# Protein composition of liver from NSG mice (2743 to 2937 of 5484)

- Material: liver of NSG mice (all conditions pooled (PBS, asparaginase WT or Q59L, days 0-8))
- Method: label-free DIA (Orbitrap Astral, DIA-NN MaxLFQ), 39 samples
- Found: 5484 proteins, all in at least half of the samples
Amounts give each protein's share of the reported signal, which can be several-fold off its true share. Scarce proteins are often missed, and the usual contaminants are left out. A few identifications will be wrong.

Migration and invasion enhancer 1 (Mien1) [Q9CQ86]: 35 ppm, detected in 35 of 39; Tyrosine-protein kinase Lyn (Lyn) [P25911]: 35 ppm, detected in 35 of 39; PAT complex subunit CCDC47 (Ccdc47) [Q9D024]: 35 ppm; Nicastrin (Ncstn) [P57716]: 35 ppm; Large ribosomal subunit protein mL53 (Mrpl53) [Q9D1H8]: 35 ppm; AP-3 complex subunit delta-1 (Ap3d1) [O54774]: 35 ppm; GTP-binding protein 1 (Gtpbp1) [O08582]: 35 ppm, detected in 38 of 39; Nostrin (Nostrin) [Q6WKZ7]: 35 ppm, detected in 30 of 39; Testis-expressed protein 2 (Tex2) [Q6ZPJ0]: 35 ppm; Coatomer subunit gamma-2 (Copg2) [Q9QXK3]: 35 ppm; Testis-expressed protein 264 homolog (Tex264) [E9Q137]: 35 ppm; Bromodomain-containing protein 4 (Brd4) [Q9ESU6]: 35 ppm; Glucocorticoid receptor (Nr3c1) [P06537]: 35 ppm; Tubulin gamma-1 chain (Tubg1) [P83887]: 35 ppm, detected in 37 of 39; AMP deaminase 2 (Ampd2) [Q9DBT5]: 35 ppm; Protein mono-ADP-ribosyltransferase PARP9 (Parp9) [Q8CAS9]: 35 ppm; 1-phosphatidylinositol 4,5-bisphosphate phosphodiesterase beta-3 (Plcb3) [P51432]: 35 ppm; Spastin (Spast) [Q9QYY8]: 35 ppm; DNA ligase 3 (Lig3) [P97386]: 35 ppm; AP-2 complex subunit sigma (Ap2s1) [P62743]: 35 ppm.
Protein CDV3 (Cdv3) [Q4VAA2]: 35 ppm; Electron transfer flavoprotein regulatory factor 1 (Etfrf1) [Q91V16]: 35 ppm; Putative glutathione-specific gamma-glutamylcyclotransferase 2 (Chac2) [Q9CQG1]: 35 ppm; Zinc finger CCCH domain-containing protein 11A (Zc3h11a) [Q6NZF1]: 35 ppm; N-acetylgalactosamine-6-sulfatase (Galns) [Q571E4]: 35 ppm; Calpain-1 catalytic subunit (Capn1) [O35350]: 35 ppm, detected in 38 of 39; Disco interacting protein 2 homolog C (Dip2c) [E9PWR4]: 35 ppm, detected in 32 of 39; Ras-related protein Rab-37 (Rab37) [Q9JKM7]: 35 ppm, detected in 36 of 39; Required for excision 1-B domain-containing protein (Rex1bd) [Q9CYZ6]: 35 ppm; Coiled-coil domain-containing protein 43 (Ccdc43) [Q9CR29]: 35 ppm, detected in 38 of 39; Cytochrome P450 2C37 (Cyp2c37) [P56654]: 35 ppm, detected in 29 of 39; Lymphocyte cytosolic protein 2 (Lcp2) [Q60787]: 35 ppm, detected in 32 of 39; CD5 antigen-like (Cd5l) [Q9QWK4]: 35 ppm, detected in 37 of 39; Galectin-3 (Lgals3) [P16110]: 35 ppm, detected in 37 of 39; Large ribosomal subunit protein mL37 (Mrpl37) [Q921S7]: 35 ppm, detected in 37 of 39; Ppfia1 protein (Ppfia1) [B2RXQ2]: 35 ppm; Aldo-keto reductase family 1 member B1 (Akr1b1) [P45376]: 35 ppm; Non-histone chromosomal protein HMG-17 (Hmgn2) [P09602]: 35 ppm, detected in 38 of 39; Activating signal cointegrator 1 complex subunit 2 (Ascc2) [Q91WR3]: 35 ppm, detected in 35 of 39; Secretory carrier-associated membrane protein 3 (Scamp3) [O35609]: 35 ppm.
CD2 antigen cytoplasmic tail-binding protein 2 (Cd2bp2) [Q9CWK3]: 35 ppm; SLAIN motif-containing protein 2 (Slain2) [Q8CI08]: 35 ppm; Sphingosine-1-phosphate lyase 1 (Sgpl1) [Q8R0X7]: 35 ppm, detected in 35 of 39; Casein kinase II subunit alpha' (Csnk2a2) [O54833]: 35 ppm; Protein Noxp20 (Fam114a1) [Q9D281]: 34 ppm; Complement factor H-related 4 (Cfhr4) [E9Q8B5]: 34 ppm, detected in 38 of 39; Ubiquitin-conjugating enzyme E2 H (Ube2h) [P62257]: 34 ppm; Rab GTPase-activating protein 1 (Rabgap1) [A2AWA9]: 34 ppm, detected in 36 of 39; SUMO-activating enzyme subunit 1 (Sae1) [Q9R1T2]: 34 ppm; Ras-related protein R-Ras (Rras) [P10833]: 34 ppm; Acyl-CoA synthetase short-chain family member 3, mitochondrial (Acss3) [Q14DH7]: 34 ppm; Ras-related protein Rab-21 (Rab21) [P35282]: 34 ppm, detected in 35 of 39; Stromal interaction molecule 1 (Stim1) [P70302]: 34 ppm; Tapasin (Tapbp) [Q9R233]: 34 ppm, detected in 37 of 39; Kinesin-like protein KIF1C (Kif1c) [O35071]: 34 ppm; Protein RUFY3 (Rufy3) [Q9D394]: 34 ppm; SEC23-interacting protein (Sec23ip) [Q6NZC7]: 34 ppm; Growth hormone-inducible transmembrane protein (Ghitm) [Q91VC9]: 34 ppm, detected in 38 of 39; Transcriptional regulator protein Pur-beta (Purb) [O35295]: 34 ppm; Oxysterol-binding protein-related protein 9 (Osbpl9) [A2A8Z1]: 34 ppm.
Ubiquitin domain-containing protein UBFD1 (Ubfd1) [Q78JW9]: 34 ppm, detected in 36 of 39; Baculoviral IAP repeat-containing protein 1a (Naip1) [Q9QWK5]: 34 ppm; E3 ubiquitin-protein ligase UBR4 (Ubr4) [A2AN08]: 34 ppm, detected in 37 of 39; Coiled-coil and C2 domain-containing protein 1B (Cc2d1b) [Q8BRN9]: 34 ppm, detected in 38 of 39; REST corepressor 1 (Rcor1) [Q8CFE3]: 34 ppm, detected in 38 of 39; Mitochondrial Rho GTPase 1 (Rhot1) [Q8BG51]: 34 ppm, detected in 36 of 39; DNA-directed RNA polymerases I, II, and III subunit RPABC5 (Polr2l) [P62876]: 34 ppm, detected in 27 of 39; Kinesin light chain 2 (Klc2) [O88448]: 34 ppm, detected in 38 of 39; Protein mono-ADP-ribosyltransferase PARP3 (Parp3) [Q3ULW8]: 34 ppm; Proteasome maturation protein (Pomp) [Q9CQT5]: 34 ppm; Tensin-2 (Tns2) [Q8CGB6]: 34 ppm, detected in 38 of 39; Serine racemase (Srr) [Q9QZX7]: 34 ppm; Protein ABHD1 (Abhd1) [Q9QZC8]: 34 ppm, detected in 37 of 39; Synaptojanin-1 (Synj1) [Q8CHC4]: 34 ppm, detected in 38 of 39; Vesicle transport through interaction with t-SNAREs homolog 1B (Vti1b) [O88384]: 34 ppm, detected in 37 of 39; N-acetylglutamate synthase, mitochondrial (Nags) [Q8R4H7]: 34 ppm; Desmocollin-2 (Dsc2) [P55292]: 34 ppm; Complement component C9 (C9) [P06683]: 34 ppm, detected in 33 of 39; Ubiquinone biosynthesis protein COQ4 homolog, mitochondrial (Coq4) [Q8BGB8]: 34 ppm, detected in 38 of 39; H-2 class I histocompatibility antigen, TLA(B) alpha chain (H2-T3) [P14432]: 34 ppm.
Cholesterol 24-hydroxylase (Cyp46a1) [Q9WVK8]: 34 ppm, detected in 37 of 39; La-related protein 7 (Larp7) [Q05CL8]: 34 ppm; Programmed cell death protein 6 (Pdcd6) [P12815]: 34 ppm; Syntaxin-binding protein 2 (Stxbp2) [Q64324]: 34 ppm; ADP-ribosylation factor GTPase-activating protein 3 (Arfgap3) [Q9D8S3]: 34 ppm, detected in 38 of 39; Chloride channel CLIC-like protein 1 (Clcc1) [Q99LI2]: 34 ppm; BRISC and BRCA1-A complex member 1 (Babam1) [Q3UI43]: 34 ppm; YLP motif-containing protein 1 (Ylpm1) [Q9R0I7]: 34 ppm; ATP-dependent RNA helicase SUPV3L1, mitochondrial (Supv3l1) [Q80YD1]: 34 ppm, detected in 37 of 39; Macrophage-expressed gene 1 protein (Mpeg1) [A1L314]: 34 ppm; Nucleoporin p58/p45 (Nup58) [Q8R332]: 34 ppm, detected in 38 of 39; Immunity-related GTPase family M protein 3 (Igtp) [Q9DCE9]: 34 ppm, detected in 38 of 39; Phosphoserine phosphatase (Psph) [Q99LS3]: 34 ppm, detected in 36 of 39; Huntingtin-interacting protein K (Hypk) [Q9CR41]: 34 ppm, detected in 38 of 39; Microtubule-associated tumor suppressor 1 homolog (Mtus1) [Q5HZI1]: 34 ppm; MKI67 FHA domain-interacting nucleolar phosphoprotein (Nifk) [Q91VE6]: 34 ppm, detected in 38 of 39; Galactocerebrosidase (Galc) [P54818]: 34 ppm; Large ribosomal subunit protein uL16m (Mrpl16) [Q99N93]: 34 ppm, detected in 35 of 39; Ectonucleoside triphosphate diphosphohydrolase 5 (Entpd5) [Q9WUZ9]: 34 ppm; A-kinase anchor protein 13 (Akap13) [E9Q394]: 34 ppm.
CDKN2A-interacting protein (Cdkn2aip) [Q8BI72]: 34 ppm; Plasma kallikrein (Klkb1) [P26262]: 33 ppm; MOB kinase activator 1B (Mob1b/Mob1a) [Q8BPB0]: 33 ppm; Focal adhesion kinase 1 (Ptk2) [P34152]: 33 ppm; Interferon-activable protein 204 (Ifi204) [P0DOV2]: 33 ppm, detected in 38 of 39; G-rich sequence factor 1 (Grsf1) [Q8C5Q4]: 33 ppm; Transformer-2 protein homolog alpha (Tra2a) [Q6PFR5]: 33 ppm, detected in 38 of 39; Lipid transferase CIDEB (Cideb) [O70303]: 33 ppm, detected in 38 of 39; CGG triplet repeat-binding protein 1 (Cggbp1) [Q8BHG9]: 33 ppm; Golgi apparatus protein 1 (Glg1) [Q61543]: 33 ppm, detected in 38 of 39; Leucine-rich repeat-containing protein 40 (Lrrc40) [Q9CRC8]: 33 ppm, detected in 38 of 39; DnaJ homolog subfamily B member 12 (Dnajb12) [Q9QYI4]: 33 ppm; Syntaxin-17 (Stx17) [Q9D0I4]: 33 ppm; Dynactin subunit 3 (Dctn3) [Q9Z0Y1]: 33 ppm; Peroxisomal succinyl-coenzyme A thioesterase (Acot4) [Q8BWN8]: 33 ppm; Phosphoenolpyruvate carboxykinase [GTP], mitochondrial (Pck2) [Q8BH04]: 33 ppm, detected in 32 of 39; Transport and Golgi organization 2 homolog (Tango2) [P54797]: 33 ppm, detected in 32 of 39; Serine/threonine-protein kinase SIK3 (Sik3) [Q6P4S6]: 33 ppm; Cytoplasmic FMR1-interacting protein 1 (Cyfip1) [Q7TMB8]: 33 ppm, detected in 36 of 39; Plastin-1 (Pls1) [Q3V0K9]: 33 ppm.
AN1-type zinc finger protein 2B (Zfand2b) [Q91X58]: 33 ppm; Four and a half LIM domains protein 1 (Fhl1) [P97447]: 33 ppm, detected in 38 of 39; Protein MTSS 1 (Mtss1) [Q8R1S4]: 33 ppm; Formin-binding protein 1-like (Fnbp1l) [Q8K012]: 33 ppm, detected in 37 of 39; Acyl-coenzyme A thioesterase THEM4 (Them4) [Q3UUI3]: 33 ppm, detected in 38 of 39; RNA-binding protein FXR2 (Fxr2) [Q9WVR4]: 33 ppm, detected in 37 of 39; Heterogeneous nuclear ribonucleoprotein L-like (Hnrnpll) [Q921F4]: 33 ppm; Bone marrow stromal antigen 2 (Bst2) [Q8R2Q8]: 33 ppm, detected in 36 of 39; Pseudouridylate synthase 1 homolog (Pus1) [Q9WU56]: 33 ppm, detected in 37 of 39; Superkiller complex protein 2 (Skic2) [Q6NZR5]: 33 ppm; Prefoldin subunit 6 (Pfdn6) [Q03958]: 33 ppm; TraB domain-containing protein (Trabd) [Q99JY4]: 33 ppm, detected in 38 of 39; Threonine--tRNA ligase, mitochondrial (Tars2) [Q3UQ84]: 33 ppm; BET1-like protein (Bet1l) [O35153]: 33 ppm, detected in 33 of 39; CCR4-NOT transcription complex subunit 1 (Cnot1) [Q6ZQ08]: 33 ppm, detected in 38 of 39; Phosphatase and actin regulator 4 (Phactr4) [Q501J7]: 33 ppm; FAD synthase (Flad1) [Q8R123]: 33 ppm, detected in 38 of 39; Endothelin-converting enzyme 1 (Ece1) [Q4PZA2]: 33 ppm; Ribosome-releasing factor 2, mitochondrial (Gfm2) [Q8R2Q4]: 33 ppm; Probable E3 ubiquitin-protein ligase HERC4 (Herc4) [Q6PAV2]: 33 ppm, detected in 36 of 39.
Tripartite motif-containing protein 3 (Trim3) [Q9R1R2]: 33 ppm, detected in 25 of 39; Glutamine--fructose-6-phosphate aminotransferase [isomerizing] 1 (Gfpt1) [P47856]: 33 ppm, detected in 38 of 39; Nucleoporin Nup43 (Nup43) [P59235]: 33 ppm; GTP-binding protein 8 (Gtpbp8) [Q9CY28]: 33 ppm; COMM domain-containing protein 1 (Commd1) [Q8K4M5]: 33 ppm; Caspase-8 (Casp8) [O89110]: 33 ppm; U1 small nuclear ribonucleoprotein C (Snrpc) [Q62241]: 33 ppm, detected in 38 of 39; Tyrosine-protein phosphatase non-receptor type 1 (Ptpn1) [P35821]: 33 ppm, detected in 38 of 39; Replication termination factor 2 (Rtf2) [Q99K95]: 33 ppm; UDP-N-acetylhexosamine pyrophosphorylase-like protein 1 (Uap1l1) [Q3TW96]: 33 ppm; Nuclear pore glycoprotein p62 (Nup62) [Q63850]: 32 ppm; N-acetylated alpha-linked acidic dipeptidase-like 2 (Naaladl2) [A0A0N4SUJ3]: 32 ppm; Transformer-2 protein homolog beta (Tra2b) [P62996]: 32 ppm; Cullin-5 (Cul5) [Q9D5V5]: 32 ppm, detected in 37 of 39; FAS-associated factor 1 (Faf1) [P54731]: 32 ppm; N-acetylglucosamine-6-phosphate deacetylase (Amdhd2) [Q8JZV7]: 32 ppm; Large ribosomal subunit protein uL11m (Mrpl11) [Q9CQF0]: 32 ppm; 2-methoxy-6-polyprenyl-1,4-benzoquinol methylase, mitochondrial (Coq5) [Q9CXI0]: 32 ppm; Ras-related C3 botulinum toxin substrate 1 (Rac1) [P63001]: 32 ppm, detected in 38 of 39; Polymerase delta-interacting protein 3 (Poldip3) [Q8BG81]: 32 ppm.
Sorting nexin-27 (Snx27) [Q3UHD6]: 32 ppm; FYVE and coiled-coil domain-containing protein 1 (Fyco1) [Q8VDC1]: 32 ppm; Testis-specific Y-encoded-like protein 1 (Tspyl1) [O88852]: 32 ppm, detected in 31 of 39; Serine/threonine-protein kinase 10 (Stk10) [O55098]: 32 ppm, detected in 37 of 39; U8 snoRNA-decapping enzyme (Nudt16) [Q6P3D0]: 32 ppm; Ribosomal protein S6 kinase alpha-3 (Rps6ka3) [P18654]: 32 ppm, detected in 38 of 39; Small ribosomal subunit protein mS39 (Ptcd3) [Q14C51]: 32 ppm; Dynein axonemal assembly factor 10 (Dnaaf10) [Q8BGF3]: 32 ppm, detected in 35 of 39; U6 snRNA-associated Sm-like protein LSm2 (Lsm2) [O35900]: 32 ppm; Nuclear protein localization protein 4 homolog (Nploc4) [P60670]: 32 ppm; Hydroxyproline dehydrogenase (Prodh2) [Q8VCZ9]: 32 ppm, detected in 38 of 39; Reversion-inducing cysteine-rich protein with Kazal motifs (Reck) [Q9Z0J1]: 32 ppm, detected in 30 of 39; Alpha-amylase 1 (Amy1) [P00687]: 32 ppm; Uncharacterized protein C6orf132 homolog (Q91Z58): 32 ppm; Coronin-1A (Coro1a) [O89053]: 32 ppm; AP-1 complex subunit sigma-1A (Ap1s1) [P61967]: 32 ppm, detected in 33 of 39; Pyrroline-5-carboxylate reductase 3 (Pycr3) [Q9DCC4]: 32 ppm, detected in 38 of 39; RNA polymerase II subunit A C-terminal domain phosphatase (Ctdp1) [Q7TSG2]: 32 ppm, detected in 38 of 39; Histone H1.1 (H1-1) [P43275]: 32 ppm, detected in 31 of 39; Peripheral plasma membrane protein CASK (Cask) [O70589]: 32 ppm.
RalBP1-associated Eps domain-containing protein 1 (Reps1) [O54916]: 32 ppm; Cytidine deaminase (Cda) [P56389]: 32 ppm; U3 small nucleolar RNA-interacting protein 2 (Rrp9) [Q91WM3]: 32 ppm, detected in 37 of 39; GTP-binding protein Rheb (Rheb) [Q921J2]: 32 ppm; Translation initiation factor IF-2, mitochondrial (Mtif2) [Q91YJ5]: 32 ppm; Protein FAM50A (Fam50a) [Q9WV03]: 32 ppm; Small ribosomal subunit protein mS25 (Mrps25) [Q9D125]: 32 ppm, detected in 38 of 39; Protein arginine N-methyltransferase 5 (Prmt5) [Q8CIG8]: 32 ppm; Geranylgeranyl transferase type-2 subunit alpha (Rabggta) [Q9JHK4]: 32 ppm; Alpha-galactosidase A (Gla) [P51569]: 32 ppm, detected in 38 of 39; U4/U6 small nuclear ribonucleoprotein Prp3 (Prpf3) [Q922U1]: 32 ppm; Protein Hook homolog 2 (Hook2) [Q7TMK6]: 32 ppm; ATP synthase mitochondrial F1 complex assembly factor 1 (Atpaf1) [Q811I0]: 32 ppm; Mannan-binding lectin serine protease 1 (Masp1) [P98064]: 32 ppm, detected in 38 of 39; Probable arginine--tRNA ligase, mitochondrial (Rars2) [Q3U186]: 32 ppm, detected in 38 of 39.